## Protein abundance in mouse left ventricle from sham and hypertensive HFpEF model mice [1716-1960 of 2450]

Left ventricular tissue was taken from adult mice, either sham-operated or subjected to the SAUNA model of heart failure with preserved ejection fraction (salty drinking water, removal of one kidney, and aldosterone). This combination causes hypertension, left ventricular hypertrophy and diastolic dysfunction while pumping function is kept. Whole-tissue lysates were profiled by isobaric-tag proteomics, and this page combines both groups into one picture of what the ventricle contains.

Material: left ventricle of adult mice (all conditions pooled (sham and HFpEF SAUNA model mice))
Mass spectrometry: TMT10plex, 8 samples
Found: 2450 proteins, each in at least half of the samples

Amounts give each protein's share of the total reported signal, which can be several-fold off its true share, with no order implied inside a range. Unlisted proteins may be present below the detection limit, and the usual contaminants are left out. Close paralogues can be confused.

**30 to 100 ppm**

| gene name | name |
| --- | --- |
| Abcd1 | ATP-binding cassette sub-family D member 1 |
| Abce1 | ATP-binding cassette sub-family E member 1 |
| Abhd16a | Phosphatidylserine lipase ABHD16A |
| Acp1 | Low molecular weight phosphotyrosine protein phosphatase |
| Add1 | Alpha-adducin |
| Adprh | ADP-ribosylhydrolase ARH1 |
| Agk | Acylglycerol kinase, mitochondrial |
| Alox5 | Polyunsaturated fatty acid 5-lipoxygenase |
| Ambp | Protein AMBP |
| Ampd3 | AMP deaminase 3 |
| Ankrd1 | Ankyrin repeat domain-containing protein 1 |
| Anpep | Aminopeptidase N |
| Ap3b1 | AP-3 complex subunit beta-1 |
| Apobec2 | C->U-editing enzyme APOBEC-2 |
| Arhgef12 | Rho guanine nucleotide exchange factor 12 |
| Armc10 | Armadillo repeat-containing protein 10 |
| Arpc2 | Actin-related protein 2/3 complex subunit 2 |
| Atl2 | Atlastin-2 |
| Atp6v0a1 | V-type proton ATPase 116 kDa subunit a 1 |
| Atpaf1 | ATP synthase mitochondrial F1 complex assembly factor 1 |
| B2m | Beta-2-microglobulin |
| Bag6 | Large proline-rich protein BAG6 |
| Bri3bp | BRI3-binding protein |
| Btf3l4 | Transcription factor BTF3 homolog 4 |
| Ca14 | Carbonic anhydrase 14 |
| Cad | Multifunctional protein CAD |
| Cand1 | Cullin-associated NEDD8-dissociated protein 1 |
| Carnmt1 | Carnosine N-methyltransferase |
| Cbr2 | Carbonyl reductase [NADPH] 2 |
| Cc2d1a | Coiled-coil and C2 domain-containing protein 1A |
| Ccny | Cyclin-Y |
| Col5a1/Col11a1 | Collagen alpha-1(V) chain |
| Cops3 | COP9 signalosome complex subunit 3 |
| Coro1c | Coronin-1C |
| Cox14 | Cytochrome c oxidase assembly protein COX14 |
| Cox7b | Cytochrome c oxidase subunit 7B, mitochondrial |
| Cpn2 | Carboxypeptidase N subunit 2 |
| Cpne1 | Copine-1 |
| Cpq | Carboxypeptidase Q |
| Cspg4 | Chondroitin sulfate proteoglycan 4 |
| Csrp1 | Cysteine and glycine-rich protein 1 |
| Cul1 | Cullin-1 |
| Ddx3x | ATP-dependent RNA helicase DDX3X |
| Dnajc28 | DnaJ homolog subfamily C member 28 |
| Dohh | Deoxyhypusine hydroxylase |
| Dpp9 | Dipeptidyl peptidase 9 |
| Dpt | Dermatopontin |
| Efhd2 | EF-hand domain-containing protein D2 |
| Eif1ax/Eif1a | Eukaryotic translation initiation factor 1A, X-chromosomal |
| Eif3e | Eukaryotic translation initiation factor 3 subunit E |
| Eif4e | Eukaryotic translation initiation factor 4E |
| Eif5 | Eukaryotic translation initiation factor 5 |
| Eif5b | Eukaryotic translation initiation factor 5B |
| Eno2 | Gamma-enolase |
| Fbl | rRNA 2'-O-methyltransferase fibrillarin |
| Fgd5 | FYVE, RhoGEF and PH domain-containing protein 5 |
| Flad1 | FAD synthase |
| Flot2 | Flotillin-2 |
| Fnta | Protein farnesyltransferase/geranylgeranyltransferase type-1 subunit alpha |
| G3bp2 | Ras GTPase-activating protein-binding protein 2 |
| G6pdx | Glucose-6-phosphate 1-dehydrogenase X |
| Galk2 | N-acetylgalactosamine kinase |
| Galt | Galactose-1-phosphate uridylyltransferase |
| Gbp3 | Guanylate-binding protein 3 |
| Gcat | 2-amino-3-ketobutyrate coenzyme A ligase, mitochondrial |
| Gga1 | ADP-ribosylation factor-binding protein GGA1 |
| Ggt5 | Glutathione hydrolase 5 proenzyme |
| Ghitm | Growth hormone-inducible transmembrane protein |
| Gmfb/Gmfg | Glia maturation factor beta |
| Gng12 | Guanine nucleotide-binding protein G(I)/G(S)/G(O) subunit gamma-12 |
| Gphn | Gephyrin |
| Gpihbp1 | Glycosylphosphatidylinositol-anchored high density lipoprotein-binding protein 1 |
| H2-D1/H2-L | H-2 class I histocompatibility antigen, D-B alpha chain |
| Hmbs | Porphobilinogen deaminase |
| Hmgb2 | High mobility group protein B2 |
| Hmgn2 | Non-histone chromosomal protein HMG-17 |
| Hspa1a/Hspa1b | Heat shock 70 kDa protein 1A |
| Hsph1 | Heat shock protein 105 kDa |
| Hypk | Huntingtin-interacting protein K |
| Iars1 | Isoleucine--tRNA ligase, cytoplasmic |
| Ighg2b | Immunoglobulin heavy constant gamma 2B |
| Isca1 | Iron-sulfur cluster assembly 1 homolog, mitochondrial |
| Ist1 | IST1 homolog |
| Klkb1 | Plasma kallikrein |
| Lactb2 | Endoribonuclease LACTB2 |
| Lin7c | Protein lin-7 homolog C |
| Lrpap1 | Alpha-2-macroglobulin receptor-associated protein |
| Lrrc47 | Leucine-rich repeat-containing protein 47 |
| Lrrc57 | Leucine-rich repeat-containing protein 57 |
| Ltbp4 | Latent-transforming growth factor beta-binding protein 4 |
| Magt1 | Dolichyl-diphosphooligosaccharide--protein glycosyltransferase subunit MAGT1 |
| Map2k2 | Dual specificity mitogen-activated protein kinase kinase 2 |
| Map2k3 | Dual specificity mitogen-activated protein kinase kinase 3 |
| Map3k20 | Mitogen-activated protein kinase kinase kinase 20 |
| Mapk1 | Mitogen-activated protein kinase 1 |
| Mapkapk2 | MAP kinase-activated protein kinase 2 |
| Mars2 | Methionine--tRNA ligase, mitochondrial |
| Mcu | Calcium uniporter protein, mitochondrial |
| Metap2 | Methionine aminopeptidase 2 |
| Mfn2 | Mitofusin-2 |
| Micos10 | MICOS complex subunit Mic10 |
| Mlf1 | Myeloid leukemia factor 1 |
| Mlf2 | Myeloid leukemia factor 2 |
| Mmrn2 | Multimerin-2 |
| Mob1b | MOB kinase activator 1B |
| Mob4 | MOB-like protein phocein |
| Mospd1 | Motile sperm domain-containing protein 1 |
| Mpv17 | Mitochondrial inner membrane protein Mpv17 |
| Mrpl16 | Large ribosomal subunit protein uL16m |
| Mrpl41 | Large ribosomal subunit protein mL41 |
| Mrpl43 | Large ribosomal subunit protein mL43 |
| Mrpl48 | Large ribosomal subunit protein mL48 |
| Mrpl51 | Large ribosomal subunit protein mL51 |
| Mrps5 | Small ribosomal subunit protein uS5m |
| Mtdh | Protein LYRIC |
| Mtif3 | Translation initiation factor IF-3, mitochondrial |
| Mto1 | 5-taurinomethyluridine-[tRNA] synthase subunit MTO1, mitochondrial |
| Mtus2 | Microtubule-associated tumor suppressor candidate 2 homolog |
| Myg1 | MYG1 exonuclease |
| Nadk2 | NAD kinase 2, mitochondrial |
| Napg | Gamma-soluble NSF attachment protein |
| Ndufaf1 | Complex I intermediate-associated protein 30, mitochondrial |
| Nmral1 | NmrA-like family domain-containing protein 1 |
| Nmt1 | Glycylpeptide N-tetradecanoyltransferase 1 |
| Nploc4 | Nuclear protein localization protein 4 homolog |
| Nrp1 | Neuropilin-1 |
| Nub1 | NEDD8 ultimate buster 1 |
| Nudt2 | Bis(5'-nucleosyl)-tetraphosphatase [asymmetrical] |
| Nudt8 | Mitochondrial coenzyme A diphosphatase NUDT8 |
| Optn | Optineurin |
| Osbpl9 | Oxysterol-binding protein-related protein 9 |
| Pak2 | Serine/threonine-protein kinase PAK 2 |
| Pals2 | Protein PALS2 |
| Pecam1 | Platelet endothelial cell adhesion molecule |
| Pf4 | Platelet factor 4 |
| Pfdn5 | Prefoldin subunit 5 |
| Pfdn6 | Prefoldin subunit 6 |
| Pgam5 | Serine/threonine-protein phosphatase PGAM5, mitochondrial |
| Phospho1 | Phosphoethanolamine/phosphocholine phosphatase |
| Pi4ka | Phosphatidylinositol 4-kinase alpha |
| Pisd | Phosphatidylserine decarboxylase proenzyme, mitochondrial |
| Pnp | Purine nucleoside phosphorylase |
| Pon3 | Serum paraoxonase/lactonase 3 |
| Por | NADPH--cytochrome P450 reductase |
| Ppfibp1/Ppfibp2 | Liprin-beta-1 |
| Ppl | Periplakin |
| Ppm1g | Protein phosphatase 1G |
| Ppp1ca | Serine/threonine-protein phosphatase PP1-alpha catalytic subunit |
| Ppp1r2 | Protein phosphatase inhibitor 2 |
| Preb | Guanine nucleotide-exchange factor SEC12 |
| Prkca | Protein kinase C alpha type |
| Prph | Peripherin |
| Prxl2b | Prostamide/prostaglandin F synthase |
| Psmb3 | Proteasome subunit beta type-3 |
| Psmd8 | 26S proteasome non-ATPase regulatory subunit 8 |
| Psmd9 | 26S proteasome non-ATPase regulatory subunit 9 |
| Ptbp1 | Polypyrimidine tract-binding protein 1 |
| Purb | Transcriptional regulator protein Pur-beta |
| Pycr3 | Pyrroline-5-carboxylate reductase 3 |
| Qki | KH domain-containing RNA-binding protein QKI |
| Rab9a | Ras-related protein Rab-9A |
| Rala | Ras-related protein Ral-A |
| Rap1b/Rap1a | Ras-related protein Rap-1b |
| Rbbp7/Rbbp4 | Histone-binding protein RBBP7 |
| Rcn2 | Reticulocalbin-2 |
| Rcsd1 | CapZ-interacting protein |
| Rnf123 | E3 ubiquitin-protein ligase RNF123 |
| Rock2 | Rho-associated protein kinase 2 |
| Rpl27 | Large ribosomal subunit protein eL27 |
| Rpl28 | Large ribosomal subunit protein eL28 |
| Rprd1b | Regulation of nuclear pre-mRNA domain-containing protein 1B |
| Rps21 | Small ribosomal subunit protein eS21 |
| Rps26 | Small ribosomal subunit protein eS26 |
| Rtn3 | Reticulon-3 |
| Sbds | Ribosome maturation protein SBDS |
| Sdhaf2 | Succinate dehydrogenase assembly factor 2, mitochondrial |
| Sdhd | Succinate dehydrogenase [ubiquinone] cytochrome b small subunit, mitochondrial |
| Sec23ip | SEC23-interacting protein |
| Serpina1e | Alpha-1-antitrypsin 1-5 |
| Sf3a3 | Splicing factor 3A subunit 3 |
| Sf3b3 | Splicing factor 3B subunit 3 |
| Sh3bgrl3 | SH3 domain-binding glutamic acid-rich-like protein 3 |
| Smc1a | Structural maintenance of chromosomes protein 1A |
| Smpdl3a | Cyclic GMP-AMP phosphodiesterase SMPDL3A |
| Sms | Spermine synthase |
| Snrpd3 | Small nuclear ribonucleoprotein Sm D3 |
| Sntb2 | Beta-2-syntrophin |
| Sparc | SPARC |
| Srrm2 | Serine/arginine repetitive matrix protein 2 |
| Srsf7 | Serine/arginine-rich splicing factor 7 |
| Steap4 | Metalloreductase STEAP4 |
| Stmn1 | Stathmin |
| Sumo1 | Small ubiquitin-related modifier 1 |
| Surf1 | Surfeit locus protein 1 |
| Tcf4/Tcf12 | Transcription factor 4 |
| Tecr | Very-long-chain enoyl-CoA reductase |
| Thnsl1 | Threonine synthase-like 1 |
| Tiprl | TIP41-like protein |
| Tmem223 | Transmembrane protein 223 |
| Tns2 | Tensin-2 |
| Ttc19 | Tetratricopeptide repeat protein 19, mitochondrial |
| Ufc1 | Ubiquitin-fold modifier-conjugating enzyme 1 |
| Urod | Uroporphyrinogen decarboxylase |
| Use1 | Vesicle transport protein USE1 |
| Usp24 | Ubiquitin carboxyl-terminal hydrolase 24 |
| Vbp1 | Prefoldin subunit 3 |
| Wdr37 | WD repeat-containing protein 37 |
| Zyx | Zyxin |

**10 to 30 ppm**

| gene | protein |
| --- | --- |
| Abi1 | Abl interactor 1 |
| Arl6ip5 | PRA1 family protein 3 |
| Cacna1c/Cacna1d | Voltage-dependent L-type calcium channel subunit alpha-1C |
| Capns1 | Calpain small subunit 1 |
| Cirbp | Cold-inducible RNA-binding protein |
| Csrp2 | Cysteine and glycine-rich protein 2 |
| Ddx6 | Probable ATP-dependent RNA helicase DDX6 |
| Fdps | Farnesyl pyrophosphate synthase |
| Golga3 | Golgin subfamily A member 3 |
| Gpx3 | Glutathione peroxidase 3 |
| Grsf1 | G-rich sequence factor 1 |
| Hmgn1 | Non-histone chromosomal protein HMG-14 |
| Hnrnpul2 | Heterogeneous nuclear ribonucleoprotein U-like protein 2 |
| Ilf3 | Interleukin enhancer-binding factor 3 |
| Itgb1bp2 | Integrin beta-1-binding protein 2 |
| Lzic | Protein LZIC |
| Man2c1 | Alpha-mannosidase 2C1 |
| Mrps18b | Small ribosomal subunit protein mS40 |
| Mrps31 | Small ribosomal subunit protein mS31 |
| Mta2 | Metastasis-associated protein MTA2 |
| Otud4 | OTU domain-containing protein 4 |
| Pcp4l1 | Purkinje cell protein 4-like protein 1 |
| Prkcsh | Glucosidase 2 subunit beta |
| Psmb4 | Proteasome subunit beta type-4 |
| Rab10 | Ras-related protein Rab-10 |
| S100a11 | Protein S100-A11 |
| S100a13 | Protein S100-A13 |
| Septin9 | Septin-9 |
| Stoml2 | Stomatin-like protein 2, mitochondrial |
| Tmem43 | Transmembrane protein 43 |
| Tor1aip1 | Torsin-1A-interacting protein 1 |
| Trdn | Triadin |
| Trmu | Mitochondrial tRNA-specific 2-thiouridylase 1 |
| Tshz3 | Teashirt homolog 3 |
| Ttll12 | Tubulin--tyrosine ligase-like protein 12 |
| Ubac1 | Ubiquitin-associated domain-containing protein 1 |
| Vps25 | Vacuolar protein-sorting-associated protein 25 |